## Mus musculus Aars1 (Alanine--tRNA ligase, cytoplasmic) (entries 1 to 260 of 520)

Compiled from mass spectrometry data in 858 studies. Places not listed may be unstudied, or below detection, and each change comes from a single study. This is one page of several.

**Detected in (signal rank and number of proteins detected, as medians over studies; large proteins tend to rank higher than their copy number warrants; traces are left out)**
NSC-34 cells	no. 8 of 6300 (1 study)
B16 cells	no. 37 of 5600 (1 study)
E0771 cells	no. 53 of 6000 (1 study)
ML-1 cells	no. 66 of 7000 (1 study)
N9 microglia	no. 94 of 6300 (1 study)
lung fibroblasts	no. 100 of 7100 (1 study)
LLC cells	no. 92 of 5500 (1 study)
lymph node T cells	no. 130 of 7000 (1 study)
skin fibroblasts	no. 120 of 5400 (1 study)
reticulocytes	no. 74 of 2000 (1 study)
Pfa1 cells	no. 110 of 4100 (1 study)
fibroblasts	no. 140 of 6400 (2 studies, 120 to 150)
cancer-associated fibroblasts	no. 130 of 5500 (1 study)
MutuDC cells	no. 140 of 6400 (1 study)
MH22a cells	no. 140 of 6300 (1 study)
B16-F10 cells	no. 160 of 7400 (1 study)
embryo head	no. 160 of 7400 (1 study)
spinal cord neural stem cells	no. 140 of 5400 (1 study)
Ba/F3 cells	no. 140 of 4900 (3 studies, 140 to 250)
retinal progenitor cells	no. 160 of 4700 (1 study)
gastruloids	no. 160 of 5000 (1 study)
spermatogonia	no. 190 of 5900 (2 studies, 160 to 210)
cortical astrocytes	no. 150 of 3900 (2 studies, 110 to 190)
iKras PDAC cells	no. 170 of 5100 (1 study)
CLU177 cells	no. 180 of 4100 (1 study)
NCU10K cells	no. 160 of 3600 (1 study)
neocortex	no. 200 of 5100 (1 study)
KPK cells	no. 170 of 3700 (1 study)
cortical neurons (Mus musculus with West Nile virus)	no. 210 of 4800 (1 study)
MPC3 cells	no. 160 of 2500 (1 study)
mixed forebrain culture	no. 190 of 3300 (1 study)
embryonic stem cells	no. 240 of 4900 (26 studies, middle half 150 to 370)
NIH-3T3 cells	no. 220 of 4300 (9 studies, middle half 160 to 270)
pericytes	no. 240 of 5000 (1 study)
spinal cord stem cell cultures	no. 240 of 4900 (1 study)
sublingual gland	no. 220 of 3900 (1 study)
spermatocytes	no. 300 of 7000 (1 study)
TtT/GF cells	no. 160 of 2000 (1 study)
Th17 cells	no. 250 of 4600 (2 studies, 160 to 340)
Th2 cells	no. 320 of 7200 (2 studies, 180 to 460)
CT26 cells	no. 180 of 2100 (1 study)
prefrontal cortex	no. 290 of 5600 (4 studies, 170 to 370)
cortical neurons	no. 270 of 4900 (9 studies, middle half 220 to 430)
muscle satellite cells	no. 200 of 2700 (1 study)
lung adenocarcinoma cells	no. 300 of 5500 (1 study)
activated B cells	no. 370 of 7800 (2 studies, 340 to 400)
pluripotent stem cells	no. 350 of 7000 (1 study)
CGR8 cells	no. 330 of 6000 (1 study)
neural progenitor cells	no. 290 of 4600 (2 studies, 240 to 350)
posterior presomitic mesoderm	no. 370 of 7400 (1 study)
lung tumor	no. 310 of 5000 (2 studies, 210 to 420)
LM3 cells	no. 340 of 5800 (1 study)
3T3-L1 adipocytes	no. 250 of 3000 (1 study)
embryonic fibroblasts	no. 320 of 4800 (26 studies, middle half 210 to 430)
cortico-hippocampal neurons	no. 280 of 3800 (1 study)
activated CD4+ T cells	no. 310 of 4600 (2 studies, 300 to 320)
embryo	no. 340 of 5400 (2 studies, 300 to 370)
mini-oocytes	no. 360 of 6000 (1 study)
somites	no. 420 of 7500 (1 study)
anterior presomitic mesoderm	no. 420 of 7500 (1 study)
MEF cells	no. 350 of 5100 (1 study)
blood progenitor cells	no. 450 of 8300 (1 study)
embryonic cerebral cortex	no. 390 of 6200 (2 studies, 220 to 550)
reprogrammed hepatocytes	no. 310 of 3800 (1 study)
RAW264.7 cells (Mus musculus with Streptococcus suis)	no. 260 of 2800 (1 study)
submandibular gland	no. 310 of 3900 (1 study)
cultured hippocampal neurons	no. 330 of 4400 (1 study)
Hoxb8-FL cells	no. 260 of 2600 (1 study)
cytotoxic T cells	no. 420 of 6600 (5 studies, 300 to 480)
thalamus	no. 380 of 5200 (2 studies, 210 to 550)
cortical cultures (Mus musculus with Human alphaherpesvirus 1)	no. 340 of 4100 (1 study)
mIMCD-3 cells	no. 380 of 5100 (2 studies, 240 to 510)
head	no. 410 of 5800 (1 study)
lens	no. 300 of 3100 (2 studies, 280 to 320)
hippocampal neurons	no. 460 of 7300 (2 studies, 440 to 490)
tenocytes	no. 440 of 6200 (1 study)
pulmonary artery smooth muscle cells	no. 270 of 2200 (1 study)
cortex	no. 330 of 3400 (4 studies, 210 to 550)
activated splenocytes	no. 420 of 5000 (1 study)
C2C12 cells	no. 460 of 6100 (2 studies, 450 to 460)
Neuro-2a cells	no. 430 of 5200 (4 studies, 270 to 530)
GT1-7 cells	no. 360 of 3700 (1 study)
ventral tegmental area	no. 340 of 3200 (1 study)
peripheral nerve	no. 320 of 2900 (1 study)
lymph node fibroblastic reticular cells	no. 320 of 2800 (1 study)
diaphragm	no. 480 of 6100 (1 study)
round spermatids	no. 480 of 6100 (2 studies, 350 to 610)
bEnd.3 cells	no. 450 of 5300 (2 studies, 380 to 520)
inhibitory forebrain neurons	no. 380 of 3800 (1 study)
lung tumor-derived cells	no. 270 of 1800 (1 study)
spleen	no. 520 of 6600 (11 studies, middle half 470 to 950)
midbrain	no. 470 of 5100 (1 study)
muscle stem cells	no. 500 of 5900 (2 studies, 450 to 560)
neural stem cells	no. 400 of 3600 (4 studies, 140 to 640)
BV-2 cells	no. 520 of 6000 (5 studies, 360 to 810)
osteoclasts	no. 390 of 3400 (1 study)
cortical projection neurons	no. 260 of 1400 (1 study)
AML cells	no. 510 of 5600 (1 study)
forebrain	no. 470 of 4700 (2 studies, 390 to 540)
immortalized macrophages	no. 400 of 3400 (2 studies, 280 to 530)
testis	no. 510 of 5500 (8 studies, middle half 430 to 730)
spinal cord	no. 400 of 3300 (6 studies, 240 to 760)
AML12 cells	no. 530 of 5600 (2 studies, 460 to 600)
primary neurons	no. 510 of 5000 (2 studies, 460 to 560)
liver sinusoidal endothelial cells	no. 580 of 6500 (1 study)
IMG microglial cells	no. 640 of 7700 (2 studies, 620 to 660)
cardiac endothelial cells	no. 340 of 2100 (1 study)
small cell lung cancer cells	no. 550 of 5700 (1 study)
brain	no. 490 of 4400 (43 studies, middle half 300 to 720)
CD8+ T cells	no. 600 of 6500 (15 studies, middle half 380 to 970)
gastric epithelial cells	no. 500 of 4400 (1 study)
neural retina	no. 590 of 6200 (2 studies, 260 to 930)
BMA3.1A7 cells	no. 560 of 5500 (1 study)
cerebral cortex	no. 510 of 4400 (16 studies, middle half 460 to 810)
RAW264.7 cells	no. 540 of 4900 (5 studies, 200 to 1700)
corpus callosum	no. 560 of 5100 (2 studies, 470 to 640)
intestinal organoids	no. 530 of 4600 (3 studies, 480 to 1300)
rectus femoris muscle	no. 410 of 2700 (1 study)
cerebellum	no. 530 of 4500 (10 studies, middle half 390 to 700)
cardiac outflow tract	no. 630 of 6200 (1 study)
pancreatic cancer organoids	no. 570 of 5100 (1 study)
cortical cultures	no. 410 of 2700 (2 studies, 400 to 430)
olfactory bulb	no. 480 of 3600 (3 studies, 260 to 570)
femur	no. 630 of 6200 (1 study)
pancreas	no. 670 of 7000 (3 studies, 320 to 870)
preosteoclasts	no. 600 of 5600 (1 study)
large intestine	no. 690 of 7300 (1 study)
neuroblastoma tumor	no. 730 of 8200 (2 studies, 590 to 880)
induced regulatory T cells	no. 500 of 3800 (1 study)
nucleus pulposus	no. 530 of 4300 (1 study)
pancreatic islets	no. 620 of 5700 (6 studies, 170 to 1300)
calvaria	no. 560 of 4600 (1 study)
liver	no. 560 of 4500 (90 studies, middle half 350 to 750)
RIL-175 cells	no. 360 of 1900 (1 study)
pelvis	no. 660 of 6100 (1 study)
forearm bone	no. 680 of 6400 (1 study)
striatum	no. 580 of 4700 (11 studies, middle half 470 to 640)
T cells	no. 660 of 6100 (3 studies, 600 to 740)
granulosa cells	no. 490 of 3200 (1 study)
proximal colon	no. 670 of 5900 (1 study)
glomeruli	no. 860 of 9700 (1 study)
medial prefrontal cortex	no. 430 of 2400 (1 study)
kidney medullary cells	no. 570 of 4200 (1 study)
bone marrow-derived macrophages	no. 530 of 3600 (13 studies, middle half 310 to 700)
hypothalamus	no. 550 of 3900 (9 studies, middle half 500 to 600)
Pfa1 embryonic fibroblasts	no. 390 of 1900 (1 study)
natural killer cells	no. 600 of 4600 (2 studies, 540 to 660)
hippocampus	no. 560 of 4100 (47 studies, middle half 430 to 760)
back skin	no. 540 of 3600 (1 study)
C2C12 myoblasts	no. 380 of 1700 (1 study)
primary myoblasts	no. 650 of 5000 (2 studies, 460 to 850)
bone marrow pro/pre-B cells	no. 590 of 4200 (1 study)
hippocampal slice culture	no. 390 of 1800 (1 study)
sciatic nerve	no. 680 of 5500 (6 studies, 160 to 870)
retina	no. 520 of 3100 (15 studies, middle half 230 to 620)
blastocyst	no. 610 of 4200 (5 studies, 140 to 720)
preCFU-E bone marrow progenitors	no. 630 of 4400 (1 study)
lens fiber cells	no. 450 of 2300 (1 study)
suprachiasmatic nucleus	no. 370 of 1500 (1 study)
tail tendon	no. 470 of 2300 (1 study)
distal colon	no. 750 of 6000 (1 study)
hematopoietic progenitor cells	no. 790 of 6600 (1 study)
Y1 cells	no. 570 of 3400 (1 study)
gonadal adipose tissue	no. 790 of 6400 (1 study)
pancreatic epithelial cells	no. 730 of 5400 (1 study)
podocytes	no. 740 of 5500 (2 studies, 280 to 1200)
Paneth cells (Mus musculus with Salmonella enterica)	no. 680 of 4600 (1 study)
T-cell blasts	no. 660 of 4100 (1 study)
Paneth cells	no. 690 of 4600 (1 study)
macrophages	no. 760 of 5500 (2 studies, 550 to 960)
flexor digitorum brevis muscle	no. 420 of 1700 (1 study)
germinal vesicle oocytes	no. 640 of 3800 (2 studies, 340 to 940)
bone marrow	no. 690 of 4400 (4 studies, 350 to 920)
alveolar macrophages	no. 660 of 4000 (1 study)
visceral adipose tissue	no. 830 of 6300 (2 studies, 680 to 970)
bone marrow monocytes	no. 670 of 4100 (1 study)
subcutaneous adipose tissue	no. 830 of 6200 (2 studies, 620 to 1000)
small intestine	no. 820 of 6000 (2 studies, 580 to 1100)
ovary	no. 880 of 6900 (2 studies, 800 to 950)
muscle	no. 500 of 2200 (2 studies, 490 to 500)
Hepa 1-6 cells	no. 940 of 7800 (1 study)
colon epithelial cells	no. 740 of 4700 (5 studies, 160 to 1900)
MII oocytes	no. 780 of 5200 (3 studies, 740 to 920)
preMegE bone marrow progenitors	no. 700 of 4200 (1 study)
late 2-cell embryo	no. 790 of 5200 (2 studies, 750 to 820)
calvarial osteoblasts	no. 770 of 4800 (1 study)
dorsal root ganglion	no. 980 of 7900 (3 studies, 590 to 1300)
aortic arch	no. 460 of 1700 (1 study)
lineage-negative bone marrow cells	no. 710 of 4000 (1 study)
leukemia stem cells	no. 880 of 6100 (2 studies, 800 to 950)
monocytic MDSCs	no. 490 of 1900 (1 study)
extensor digitorum longus muscle	no. 670 of 3400 (2 studies, 420 to 920)
liver endothelial cells	no. 740 of 4100 (1 study)
spleen B cells	no. 900 of 5900 (2 studies, 840 to 960)
spinal cord macrophages	no. 1100 of 8400 (1 study)
late 1-cell embryo	no. 850 of 5200 (2 studies, 800 to 900)
frontal cortex	no. 770 of 4200 (3 studies, 520 to 900)
Purkinje cells	no. 600 of 2600 (1 study)
stomach	no. 1000 of 7700 (3 studies, 690 to 1100)
jejunum	no. 810 of 4500 (4 studies, 440 to 1600)
paw skin	no. 1000 of 6900 (2 studies, 900 to 1100)
sperm	no. 810 of 4600 (2 studies, 680 to 940)
J774A.1 cells	no. 930 of 5900 (1 study)
brainstem	no. 700 of 3300 (1 study)
CD4+ T cells	no. 960 of 6100 (9 studies, middle half 810 to 980)
ileum	no. 760 of 3800 (2 studies, 660 to 860)
hippocampal CA pyramidal cell layer	no. 750 of 3800 (1 study)
full-grown oocytes	no. 700 of 3200 (2 studies, 660 to 730)
alveolar type 2 cells	no. 750 of 3700 (1 study)
blood plasma	no. 470 of 1400 (2 studies, 300 to 650)
hepatoma cells	no. 1200 of 8600 (1 study)
cultured microglia	no. 1100 of 7000 (1 study)
γδT17 cells	no. 1000 of 6100 (1 study)
Hoxb8-derived macrophages	no. 920 of 5100 (2 studies, 860 to 970)
pancreatic cancer cells	no. 1100 of 7100 (1 study)
astrocytes	no. 1100 of 6800 (2 studies, 680 to 1500)
8-cell embryo	no. 580 of 1900 (4 studies, 440 to 650)
brain interstitial fluid	no. 300 of 510 (1 study)
fetal liver HSPCs	no. 820 of 3800 (1 study)
KP-1 cells	no. 800 of 3600 (1 study)
B cells	no. 1000 of 6000 (3 studies, 370 to 1100)
dentate gyrus granule cell layer	no. 820 of 3700 (1 study)
morula	no. 660 of 2400 (4 studies, 470 to 1200)
ear dermis	no. 610 of 2000 (1 study)
naive CD4+ T cells	no. 810 of 3500 (4 studies, 520 to 1100)
kidney glomerulus	no. 1300 of 8800 (1 study)
ventral mesencephalon	no. 530 of 1500 (1 study)
skeletal muscle	no. 790 of 3200 (16 studies, middle half 430 to 1000)
hepatocellular carcinoma tumor	no. 460 of 1100 (1 study)
mast cells	no. 1100 of 6600 (1 study)
intestinal epithelial cells	no. 1200 of 7300 (1 study)
immortalized bone marrow-derived macrophages	no. 940 of 4400 (5 studies, 350 to 1700)
activated T cells	no. 680 of 2300 (1 study)
peritoneal mast cells	no. 980 of 4700 (1 study)
bone marrow-derived dendritic cells (Mus musculus with Murine coronavirus)	no. 720 of 2600 (1 study)
pancreatic beta cells	no. 750 of 2700 (2 studies, 480 to 1000)
motor cortex	no. 650 of 2100 (1 study)
medial forebrain bundle	no. 550 of 1500 (1 study)
kidney	no. 1000 of 5100 (26 studies, middle half 830 to 1400)
subcutaneous white adipose tissue	no. 1100 of 6100 (3 studies, 960 to 1500)
bone marrow-derived macrophages (Mus musculus with Mycobacterium avium)	no. 680 of 2100 (1 study)
dentate gyrus	no. 900 of 3800 (2 studies, 520 to 1300)
right atrium	no. 1100 of 5500 (2 studies, 670 to 1500)
microglia	no. 1100 of 5600 (10 studies, middle half 820 to 1300)
thymus	no. 1300 of 7800 (3 studies, 690 to 2200)
soleus muscle	no. 890 of 3500 (8 studies, middle half 470 to 1000)
left atrium	no. 1100 of 5300 (2 studies, 640 to 1600)
heart left ventricle	no. 980 of 4200 (5 studies, 560 to 1400)
triceps brachii muscle	no. 680 of 2000 (1 study)
4-cell embryo	no. 630 of 1700 (4 studies, 440 to 710)
epididymal white adipose tissue	no. 1000 of 4600 (4 studies, 310 to 1300)
hepatocytes	no. 1100 of 5300 (4 studies, 400 to 2600)
bone marrow neutrophils	no. 990 of 4000 (3 studies, 660 to 1500)
MIN6 cells	no. 1200 of 5600 (2 studies, 250 to 2100)
primary hepatocytes	no. 1100 of 4900 (2 studies, 810 to 1400)
cecum	no. 1000 of 4200 (1 study)
colon	no. 910 of 3300 (12 studies, middle half 700 to 1100)
nucleus accumbens	no. 650 of 1700 (4 studies, 580 to 960)
2-cell embryo	no. 690 of 1800 (2 studies, 600 to 780)
forepaw	no. 950 of 3500 (1 study)